prc, Pericardin in Drosophila melanogaster

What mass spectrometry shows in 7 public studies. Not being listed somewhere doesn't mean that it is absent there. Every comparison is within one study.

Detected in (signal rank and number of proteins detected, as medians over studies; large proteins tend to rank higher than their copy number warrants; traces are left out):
• whole body: #1600 of 4900 (2 studies, 1300 to 1800)
• head: #2700 of 5800 (2 studies, 1500 to 3900)
• testis: #3300 of 5700 (1 study)

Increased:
• whole third instar Drosophila melanogaster larvae; POLγ exonuclease-deficient mtDNA mutator vs tamas wild-type control: 1.5-fold (n=4)

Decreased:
• dissected guts of adult female Drosophila melanogaster; P. entomophila infection (16 h) vs uninfected: 1.7-fold (n=5)
• indirect flight muscles of adult Drosophila melanogaster; salm knockdown vs wild type: 1.9-fold (n=2)